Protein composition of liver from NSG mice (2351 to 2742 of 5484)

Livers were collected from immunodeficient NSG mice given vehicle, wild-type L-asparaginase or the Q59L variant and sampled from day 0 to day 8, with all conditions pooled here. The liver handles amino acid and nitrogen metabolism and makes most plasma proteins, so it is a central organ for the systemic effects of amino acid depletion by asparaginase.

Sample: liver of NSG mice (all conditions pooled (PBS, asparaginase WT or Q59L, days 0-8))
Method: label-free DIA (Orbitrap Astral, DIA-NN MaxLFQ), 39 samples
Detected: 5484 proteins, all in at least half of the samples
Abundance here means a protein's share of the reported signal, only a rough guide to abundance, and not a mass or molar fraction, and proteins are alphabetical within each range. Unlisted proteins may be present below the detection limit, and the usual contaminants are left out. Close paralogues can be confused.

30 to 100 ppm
Aamdc; Abca9; Abcb1a; Abcc6; Abraxas2; Acox3; Acp2; Actl6a; Add3; Afg3l1; Agfg1; Ago1; Ago2; Agpat2; Ahsp; AI182371.
Aifm2; Akap9; Akr1b10; Akt1s1; Aldh1l2; Amfr; Ankfy1; Apoc3; Apod; Arap1; Arhgap1; Arhgap35; Arhgef12; Armt1; Asap1; Ascc1.
Asgr2; Aspg; Asrgl1; Atp13a1; Atp6v0a1; Atp6v1d; Atp6v1h; Atxn10; Baiap2; Baiap2l1; Bax; Bid; C1qb; C6; Cab39l; Cacna1g.
Cadm1; Ccar1; Ccdc6; Ccdc9; Cdc42bpb; Cdc42ep1; Cdc5l; Cdk11b; Cdk5rap3; Ceacam2; Chd4; Cmah; Cnpy4; Col12a1; Col4a2; Commd4.
Commd7; Cpeb4; Cpn1; Cpsf3; Creb1; Cryzl1; Cryzl2; Csf2rb; Csk; Cst3; Cul2; Cyp4a12b; Cyp4b1; Dcaf11; Ddx23; Ddx39a.
Dhcr7; Dhrs7b; Dis3l2; Dmd; Dmtn; Dnajc11; Dnajc2; Dnajc24; Dnttip2; Dohh; Dpp9; Drg2; Dync1li2; Dynll2; Ebp; Edc4.
Eef1e1; Eif2b4; Eipr1; Emc4; Emc8; Emd; Epb41l5; Erbin; Ero1b; Errfi1; Esrp2; Exoc7; Exosc10; Ezr; Fam234a; Fam83h.
Farp1; Fbxo22; Flot2; Frem2; Fscn1; Fyn; G6pdx; Gapvd1; Gatd1; Gbf1; Gbp9; Gcc1; Ggct; Glb1; Gnl1; Gpam.
Gpkow; Gprin3; Gtf2f1; Gtpbp4; Hcls1; Hdgfl3; Hectd3; Hexa; Hmga1; Hpn; Hras; Hsd17b7; Hspa14; Hspa4l; Hspbp1; Ilk.
Ipo7; Irf2bp2; Itga1; Itm2b; Itprid2; Itsn2; Iyd; Kctd12; Kdelr1; Kdm1a; Kif4; Kmt2e; Kng2; Kpna4; Krt7; Lama4.
Lamtor3; Lars2; Lgals3bp; Lsm14a; Lsm6; Luc7l; Lyrm4; Macroh2a2; Magohb; Man2c1; Map1s; Map2k1; Mcrip1; Mcu; Mecp2; Med24.
Memo1; Metap2; Mfn1; Mgll; Mmaa; Mrpl10; Mrpl19; Mrpl24; Mrpl27; Mrpl43; Mrpl46; Mrpl9; Mrps10; Mrps30; Mrps34; Mta2.
Mtnd4; Mtres1; Mtx2; Myef2; Nadsyn1; Napsa; Ncln; Ndufaf1; Ndufb7; Nfia; Nhsl3; Nid1; Nid2; Nlrx1; Nmt2; Nrdc.
Nubp2; Nucb2; Nudcd1; Nudt14; Nudt9; Nup153; Nup155; Nup50; Nup54; Nup88; Osbpl11; Osbpl1a; Osbpl8; Otud6b; Paf1; Pam16.
Paox; Pard3; Pawr; Pcmt1; Pcmtd1; Pdcd10; Pdcd4; Pde4dip; Pdlim7; Pex14; Pex3; Pfdn5; Pfkfb1; Pfkfb2; Pgam5; Pgm2l1.
Phkb; Phpt1; Pigt; Pik3c3; Pitpna; Pkp2; Pla2g15; Pld4; Plekha6; Pml; Pnpt1; Pofut1; Polr1a; Polrmt; Ppfibp1; Ppfibp2.
Ppih; Ppm1f; Ppm1g; Ppp1cc; Ppp1r12c; Ppp2r5a; Ppp3r1; Ppp6r3; Ppt1; Ppt2; Prkar1a; Prmt1; Psme3; Psme3ip1; Ptp4a2; Ptpn6.
Ptpre; Pwp1; Pxn; Pygb; Rab4b; Rabep2; Ranbp3; Rap1gds1; Rasip1; Rbm22; Rbm26; Rbm27; Rcc1; Rcn1; Rcsd1; Rela.
Rer1; Rfc2; Rif1; Rigi; Ripk1; Rnf181; Rock1; Rpap3; Rpia; Rpp30; Rprd1b; Rragc; Rtf1; Rtn4; Saa1; Safb2.
Sart3; Scd1; Scrib; Sdc1; Sec16b; Sec23b; Sec24b; Sepsecs; Serpina3m; Serpina6; Serpind1; Sf1; Sf3b6; Sfxn2; Sh3glb2; Shank2.
Skic8; Slc67a1; Slirp; Slmap; Smap2; Smarca2; Smc1a; Smpdl3a; Snw1; Spcs2; Sptb; Sqstm1; Stab1; Steap3; Steap4; Stt3b.
Stub1; Stx5; Swap70; Taok3; Thnsl2; Thop1; Thumpd1; Tjp3; Tmed7; Tmem11; Tmem214; Tmem30a; Tmem82; Tmf1; Tmx1; Tns3.
Tollip; Tomm40; Tor1a; Tpd52l1; Trappc1; Trim25; Trip6; Tsr2; Tstd1; Ttc1; Tubb6; Txlna; U2surp; Ube2b; Ube2i; Ube2j1.
Ubtf; Uck1; Ufc1; Ufsp2; Ugt1a6b; Unc119b; Uqcc3; Usp15; Usp4; Usp9x; Vma21; Vps37c; Wipf3; Xpo7; Xrn2; Yap1.
Yars2; Ykt6; Zbp1; Zbtb8os; Zc3h14; Zhx3; Znf326; Znf638.